== hcpE, Putative beta-lactamase HcpE, Helicobacter pylori ==

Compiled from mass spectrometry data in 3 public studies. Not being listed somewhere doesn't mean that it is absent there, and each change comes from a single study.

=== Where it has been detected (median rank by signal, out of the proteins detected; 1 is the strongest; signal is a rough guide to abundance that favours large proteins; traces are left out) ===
* cultured cells | rank 720 of 1100 (3 studies, 330 to 740)

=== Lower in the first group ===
* shaving supernatant of live Helicobacter pylori strain J99 cells | trypsin shaving vs no trypsin, 10 min, unfixed cells | 2.4× (n=4)
* shaving supernatant of live Helicobacter pylori strain J99 cells | trypsin shaving vs no trypsin, 20 min, unfixed cells | 2.6× (n=4)
* shaving supernatant of live Helicobacter pylori strain J99 cells | trypsin shaving vs no trypsin, 30 min, unfixed cells | 1.8× (n=4)